**TPR10 (Ankyrin repeat family protein), Arabidopsis thaliana [Q9SR03]**

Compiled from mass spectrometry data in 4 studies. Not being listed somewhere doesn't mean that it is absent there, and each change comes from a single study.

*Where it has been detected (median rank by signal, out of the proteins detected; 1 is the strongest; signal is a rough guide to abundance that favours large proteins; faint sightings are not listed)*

* whole plant — rank 2200 of 10000 (1 study)
* mature pollen — rank 1800 of 3700 (1 study)
* seed — rank 3500 of 7800 (1 study)

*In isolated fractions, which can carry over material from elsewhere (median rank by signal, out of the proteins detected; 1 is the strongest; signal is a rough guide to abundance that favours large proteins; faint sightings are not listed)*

* cell suspension culture, soluble fraction — rank 1600 of 6000 (1 study)